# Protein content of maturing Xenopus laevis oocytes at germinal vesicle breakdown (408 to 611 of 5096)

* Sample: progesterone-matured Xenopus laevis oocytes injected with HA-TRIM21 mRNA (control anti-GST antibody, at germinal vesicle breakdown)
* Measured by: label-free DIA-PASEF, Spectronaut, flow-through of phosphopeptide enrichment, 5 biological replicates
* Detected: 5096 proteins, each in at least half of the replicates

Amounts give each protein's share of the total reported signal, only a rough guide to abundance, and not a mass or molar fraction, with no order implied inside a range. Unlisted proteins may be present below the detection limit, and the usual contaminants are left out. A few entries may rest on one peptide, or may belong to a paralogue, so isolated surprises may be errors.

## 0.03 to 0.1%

| gene | protein id | name |
| --- | --- | --- |
| abat.L | Q6GM94 | 4-aminobutyrate aminotransferase, mitochondrial |
| acly.S | A0A1L8EKL2 | ATP-citrate synthase |
| actr1a.S | A0A974CEE4 | Alpha-centractin |
| adrm1-a | Q6GN67 | Proteasomal ubiquitin receptor ADRM1-A |
| ahcy-a | P51893 | Adenosylhomocysteinase A |
| aimp1.S | A0A1L8HM44 | Aminoacyl tRNA synthetase complex-interacting Multifunctional protein 1 S homeolog isoform X3 |
| akr1b1.L | A0A8J0TWM1 | Aldo-keto reductase family 1 member B1 |
| aldh16a1.L | A0A1L8FNH9 | Aldehyde dehydrogenase family 16 member A1 |
| aldh2.L | A0A974E2H7 | Aldehyde dehydrogenase, mitochondrial |
| aldh7a1.S | A0A1L8HR02 | aldehyde dehydrogenase (NAD(+)) |
| arf1 | P51643 | ADP-ribosylation factor 1 |
| arhgdig.S | Q68F32 | MGC81977 protein |
| arl3 | Q8QHI3 | ADP-ribosylation factor-like protein 3 |
| arpc4 | Q641G7 | Actin-related protein 2/3 complex subunit 4 |
| aspg.L | A0A1L8FA32 | asparaginase |
| atp5f1a.S | A0A8J1LHZ9 | ATP synthase subunit alpha |
| atp6v1b1.L | Q05AW8 | Vacuolar proton pump subunit B |
| bzw1 | Q8AVM7 | eIF5-mimic protein 2 |
| capn11.L | A0A974HIZ9 | Calpain-1 catalytic subunit |
| cbr1.3.L | A0A1L8HCP8 | carbonyl reductase (NADPH) |
| cct4.L | A0A974HJF2 | T-complex protein 1 subunit delta |
| cirbp-a | O93235 | Cold-inducible RNA-binding protein A |
| clic1.S | A0A1L8F3N4 | Chloride intracellular channel protein |
| clns1a.L | Q6NRW7 | Methylosome subunit pICln |
| cn2 | Q05AY3 | Cytosolic non-specific dipeptidase |
| cpne1.L | A0A8J0TRS1 | Copine I L homeolog isoform X1 |
| cryzl1.L | A0A974DMR1 | Enoyl reductase (ER) domain-containing protein |
| cs | Q7ZWZ5 | Citrate synthase, mitochondrial |
| cse1l.S | A0A1L8ELC5 | Exportin-2 |
| ctps1-a | Q5XHA8 | CTP synthase 1-A |
| dctn2-b | Q6IRB3 | Dynactin subunit 2-B |
| ddx1 | A2VD92 | ATP-dependent RNA helicase DDX1 |
| denr.S | A0A8J0U9Y7 | Density-regulated protein |
| dnm1l.L | A0A8J1MGP2 | Dynamin-1-like protein |
| dnpep.L | A0A974BYV6 | Aspartyl aminopeptidase |
| dnpep.S | A0A974H160 | Aspartyl aminopeptidase |
| dpp3.L | A0A1L8GJX9 | Dipeptidyl peptidase 3 |
| echs1.L | A0A1L8FKI1 | Enoyl-CoA hydratase, mitochondrial |
| eef1d.L | A0A8J0VHF7 | Elongation factor 1-delta |
| eif3b.S | A0A1L8EQD3 | Eukaryotic translation initiation factor 3 subunit B |
| eif3k.S | A0A8J0THL1 | Eukaryotic translation initiation factor 3 subunit K |
| eif4g1.S | A0A1L8G3I1 | Eukaryotic Translation initiation factor 4 gamma, 1 S homeolog isoform X2 |
| eif5a.S | A0A1L8G435 | Eukaryotic translation initiation factor 5A |
| eml1.S | A0A8J0TEZ1 | Echinoderm microtubule associated protein like 1 S homeolog isoform X2 |
| eml2.L | Q6NTK9 | Echinoderm microtubule associated protein like 2 L homeolog |
| eprs1.L | A0A1L8G6S2 | Bifunctional glutamate/proline--tRNA ligase |
| ero1a | Q6DD71 | ERO1-like protein alpha |
| esd.S | A0A1L8H9J8 | S-formylglutathione hydrolase |
| etfa.L | A0A974DDD5 | Electron transfer flavoprotein subunit alpha |
| etfb.L | A0A1L8FP17 | Electron transfer flavoprotein subunit beta |
| g6pd.S | A0A8J0TGB8 | Glucose-6-phosphate 1-dehydrogenase |
| ganab.L | A0A8J0US94 | Neutral alpha-glucosidase AB isoform X2 |
| gars1.S | Q2NLB1 | Glycine--tRNA ligase |
| gart.L | A0A1L8HCS3 | Trifunctional purine biosynthetic protein adenosine-3 |
| gdi1.L | A0A1L8F5F5 | Rab GDP dissociation inhibitor |
| glo1.L | A0A8J1KPI6 | Lactoylglutathione lyase |
| glod4.L | A0A974HYP3 | VOC domain-containing protein |
| glud1.L | A0A1L8FK58 | Glutamate dehydrogenase |
| gnpda1.S | A0A1L8GVA6 | Glucosamine-6-phosphate isomerase |
| gsn.L | A0A8J1LFM7 | Gelsolin |
| gsta1.S | A0A1L8G3N9 | glutathione transferase |
| h3c14.L | P84233 | Histone H3.2 |
| habp4.L | A0A8J0U5G3 | Uncharacterized protein LOC398807 isoform X4 |
| hars2.L | A0A1L8GX00 | histidine--tRNA ligase |
| hat1.S | A0A1L8EPA1 | Histone acetyltransferase type B catalytic subunit |
| hsd17b10.L | Q6DCM8 | Hadh2-prov protein |
| hsdl2 | Q6PAY8 | Hydroxysteroid dehydrogenase-like protein 2 |
| hspa4.L | A0A1L8GXI4 | Heat shock 70 kDa protein 4 |
| hyou1.S | A0A310TPS0 | Hypoxia up-regulated protein 1 |
| idh2.L | A0A1L8H0U2 | Isocitrate dehydrogenase |
| ipo7.S | A0A8J0V8W0 | Importin 7 S homeolog isoform X1 |
| kars1.L | A0A8J0UYY4 | Lysine--tRNA ligase |
| kif1b.S | A0A1L8FFA7 | 6-phosphogluconate dehydrogenase, decarboxylating |
| krt8.1.L | A0A1L8HIP9 | Keratin, type II cytoskeletal 8 |
| lap3.L | A0A974I2D7 | Cytosol aminopeptidase |
| lars1.L | A0A974DB72 | leucine--tRNA ligase |
| LOC108704011 | A0A8J1MYJ6 | Ubiquitin-like modifier-activating enzyme ATG7 |
| LOC108705105 | A0A310UCN9 | Protein ATP6V1FNB |
| LOC108705248 | A0A8J0U9A0 | Vomeronasal type-2 receptor 26 |
| LOC108705582 | A0A8J1KT42 | Fumarate hydratase, mitochondrial |
| LOC108707038 | A0A1L8HPP5 | Epimerase family protein SDR39U1 isoform X1 |
| LOC108714493 | A0A1L8GNK8 | 14 kDa phosphohistidine phosphatase |
| lsm3.L | A0A1L8GPJ8 | U6 snRNA-associated Sm-like protein LSm3 |
| lypla2.L | A0A1L8HFY0 | palmitoyl-protein hydrolase |
| mapk1.L | A0A1L8I0W2 | Mitogen-activated protein kinase |
| mcm2 | P55861 | DNA replication licensing factor mcm2 |
| mcm4-b | P30664 | DNA replication licensing factor mcm4-B |
| mcm5-a | P55862 | DNA replication licensing factor mcm5-A |
| mcm7-a | Q91876 | DNA replication licensing factor mcm7-A |
| mcts1-a | Q5PPY1 | Malignant T-cell-amplified sequence 1-A |
| me2.S | A0A1L8HRZ7 | Malic enzyme |
| med18 | Q6DD39 | Mediator of RNA polymerase II transcription subunit 18 |
| MGC114621 | Q4V871 | Large ribosomal subunit protein P1 |
| mmcm6 | Q5FWY4 | Maternal DNA replication licensing factor mcm6 |
| mri1 | Q4FZP2 | Methylthioribose-1-phosphate isomerase |
| mrpl53.L | Q66IS0 | Large ribosomal subunit protein mL53 |
| myh9.S | A0A1L8GGP5 | Myosin-9 |
| naca.S | A0A8J0UGW5 | Nascent polypeptide-associated complex subunit alpha isoform X18 |
| naga.L | A0A1L8EXG5 | Alpha-galactosidase |
| nars1.L | Q6DD18 | Asparagine--tRNA ligase, cytoplasmic |
| nktr.S | A0A1L8FQG3 | peptidylprolyl isomerase |
| nqo1.L | A5D8M8 | LOC100049751 protein |
| nsf.L | A0A8J1LQF9 | Vesicle-fusing ATPase |
| nsfl1c.L | A0A974BXK4 | NSFL1 cofactor p47 |
| ntf2 | O42242 | Nuclear transport factor 2 |
| nudc.S | Q640C9 | Nuclear migration protein nudC |
| ola1 | Q7ZWM6 | Obg-like ATPase 1 |
| ovos2.L | A0A1L8FIE8 | Uncharacterized protein LOC431886 isoform X1 |
| pa2g4.L | A0A974DQG4 | Peptidase M24 domain-containing protein |
| pcbp3.S | A0A974DLN4 | K Homology domain-containing protein |
| pdcd5.L | A0A1L8GL79 | Programmed cell death protein 5 |
| pfdn6.S | A0A974C4A6 | Prefoldin subunit 6 |
| pfkm.S | Q6DD69 | ATP-dependent 6-phosphofructokinase |
| pgm3.L | A0A8J0VDC1 | Phosphoacetylglucosamine mutase |
| pklr.S | A0A1L8F5D2 | Pyruvate kinase |
| ppa2.S | A0A974CBQ2 | Inorganic pyrophosphatase |
| ppp2r2d | Q7ZX64 | Serine/threonine-protein phosphatase 2A 55 kDa regulatory subunit B delta isoform |
| prmt1.S | A0A1L8FH03 | type I protein arginine methyltransferase |
| prxl2b | Q6AZG8 | Prostamide/prostaglandin F synthase |
| psmd13.S | Q66IX2 | 26S proteasome non-ATPase regulatory subunit 13 |
| psmd3.L | A0A1L8ERX0 | 26S proteasome non-ATPase regulatory subunit 3 |
| psmd4.L | A0A1L8FDD6 | 26S proteasome non-ATPase regulatory subunit 4 |
| psmd7.L | A0A974D580 | MPN domain-containing protein |
| ptges3.S | A0A8J0ULN7 | Prostaglandin E synthase 3 |
| ptx.S | A0A8J1MZ50 | Pentraxin fusion protein isoform X2 |
| pygl.L | A0A1L8F9Y5 | Alpha-1,4 glucan phosphorylase |
| qars1.L | A0A1L8GQ05 | glutamine--tRNA ligase |
| rab11b.L | A0A974I0Y5 | Ras-related protein Rab-11B |
| rars1.S | A0A1L8GVE9 | Arginine--tRNA ligase, cytoplasmic |
| rbbp7 | Q8AVH1 | Histone-binding protein RBBP7 |
| rpl32.S | A0A1L8GHL2 | 60S ribosomal protein L32 |
| rpl34.L | A0A1L8HUR4 | Large ribosomal subunit protein eL34 |
| rpl36 | Q66KU4 | Large ribosomal subunit protein eL36 |
| rplp1.L | A0A974CPY0 | Large ribosomal subunit protein P1 |
| rps21 | Q6AZJ9 | Small ribosomal subunit protein eS21 |
| rps3-b | P47835 | Small ribosomal subunit protein uS3B |
| ruvbl2.L | A0A974CI73 | RuvB-like helicase |
| set.S | A0A8J0TL34 | SET nuclear proto-oncogene S homeolog isoform X1 |
| shmt1.L | A0A974C114 | Serine hydroxymethyltransferase |
| shmt2.L | A0A974DS03 | Serine hydroxymethyltransferase |
| snrpg.L | A0A1L8H1N9 | Small nuclear ribonucleoprotein G |
| tagln2.L | A0A1L8FCQ5 | Transgelin |
| tpd52l2.L | A0A8J0TRG9 | Tumor protein D52-like 2 L homeolog isoform X1 |
| tpm3.S | A0A8J1LKG7 | Uncharacterized protein LOC398952 isoform X3 |
| tpt1 | Q7ZYF2 | Translationally-controlled tumor protein homolog |
| tubal3.S | A0A974D7W8 | Tubulin alpha chain |
| tubb6.S | A0A974HEK7 | Tubulin beta chain |
| txndc5.S | A0A1L8FS49 | protein disulfide-isomerase |
| txndc9.L | A0A1L8HGV4 | Thioredoxin domain-containing protein 9 |
| txnrd3.L | A0A8J0PYE6 | thioredoxin-disulfide reductase |
| ube2d4 | A5PKP9 | Ubiquitin-conjugating enzyme E2 D4 |
| ube2i | P63282 | SUMO-conjugating enzyme UBC9 |
| usp14.L | A0A1L8FYP5 | Ubiquitin carboxyl-terminal hydrolase |
| vamp2.S | O57345 | Vesicle-associated membrane protein 2 |
| vcl.S | A0A8J0TUB3 | Vinculin |
| vcp | P23787 | Transitional endoplasmic reticulum ATPase |
| wdr1-b | Q6PAX7 | WD repeat-containing protein 1-B |
| XB5727280.L | A0A1L8HWT7 | Uncharacterized protein XB5727280.L |
| XELAEV_18004455mg | A0A974BNG0 | 60S ribosomal protein L37a |
| XELAEV_18004555mg | A0A974GZL8 | Uncharacterized protein |
| XELAEV_18005716mg | A0A974I2W6 | Dehydrogenase/reductase SDR family member 6 |
| XELAEV_18006702mg | A0A974I405 | Thioredoxin |
| XELAEV_18007055mg | A0A974DZZ4 | Protein arginine N-methyltransferase 5 |
| XELAEV_18007570mg | A0A974I4L9 | short-chain acyl-CoA dehydrogenase |
| XELAEV_18007682mg | A0A974I225 | E2 ubiquitin-conjugating enzyme |
| XELAEV_18009694mg | A0A974DU28 | Protein farnesyltransferase/geranylgeranyltransferase type-1 subunit alpha |
| XELAEV_18011171mg | A0A974DWS4 | von Willebrand factor A domain-containing protein 5A |
| XELAEV_18014220mg | A0A974DHQ8 | Histone H2A |
| XELAEV_18017255mg | A0A974DDC3 | Large ribosomal subunit protein uL24 |
| XELAEV_18017531mg | A0A974DDC4 | Cullin-associated NEDD8-dissociated protein 1 |
| XELAEV_18018541mg | A0A974HTI8 | Annexin |
| XELAEV_18019849mg | A0A974D7L6 | Tubulin alpha chain |
| XELAEV_18020832mg | A0A974HQU3 | Electron transfer flavoprotein subunit alpha |
| XELAEV_18022890mg | P18709 | Vitellogenin-A2 |
| XELAEV_18022892mg | A0A974HP61 | Phosvitin |
| XELAEV_18023186mg | A0A974HP22 | Sterol carrier protein 2 |
| XELAEV_18023660mg | A0A974D743 | Large ribosomal subunit protein uL3 |
| XELAEV_18024276mg | A0A974HL66 | Calpain-1 catalytic subunit |
| XELAEV_18025048mg | A0A974HM00 | GH18 domain-containing protein |
| XELAEV_18025619mg | A0A974CZX0 | 4-trimethylaminobutyraldehyde dehydrogenase |
| XELAEV_18027234mg | A0A974CV37 | Prolyl endopeptidase |
| XELAEV_18028549mg | A0A974CQL4 | Histone H4 |
| XELAEV_18029543mg | A0A974CTG1 | 26S proteasome non-ATPase regulatory subunit 2 |
| XELAEV_18030618mg | A0A974HEZ2 | Glycine--tRNA ligase |
| XELAEV_18030932mg | A0A974CLM9 | PKD domain-containing protein |
| XELAEV_18031001mg | A0A974HFC4 | 3-hydroxyisobutyrate dehydrogenase |
| XELAEV_18032137mg | A0A974CPN1 | Fatty acid-binding protein, adipocyte |
| XELAEV_18034806mg | A0A974CEP4 | Annexin |
| XELAEV_18035949mg | A0A974CGH4 | Large ribosomal subunit protein eL28 |
| XELAEV_18036416mg | A0A974CHC7 | NADP-dependent oxidoreductase domain-containing protein |
| XELAEV_18037174mg | A0A974CBU3 | Prosaposin |
| XELAEV_18039228mg | A0A974C773 | ABC transporter domain-containing protein |
| XELAEV_18040189mg | A0A974H919 | Pentraxin family member |
| XELAEV_18041207mg | A0A974H5A8 | Alpha-1,4 glucan phosphorylase |
| XELAEV_18043096mg | A0A974H246 | peptidylprolyl isomerase |
| XELAEV_18044371mg | A0A974H3B1 | protein disulfide-isomerase |
| XELAEV_18044820mg | A0A974C044 | Uncharacterized protein |
| XELAEV_18044870mg | A0A974BZN2 | Long-chain specific acyl-CoA dehydrogenase, mitochondrial |
| XELAEV_18045918mg | A0A974H033 | PCI domain-containing protein |
| XELAEV_18046358mg | A0A974BTD0 | peptidylprolyl isomerase |
| XELAEV_18047329mg | A0A974BUM3 | Ribulose-phosphate 3-epimerase |
| ywhae.L | A0A8J0UGW4 | 14-3-3 protein epsilon |

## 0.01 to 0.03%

| gene | accession | protein name |
| --- | --- | --- |
| XELAEV_18005894mg | A0A974E047 | COP9 signalosome complex subunit 4 |
| XELAEV_18047440mg | A0A974BVC1 | Casein kinase substrate phosphoprotein PP28 domain-containing protein |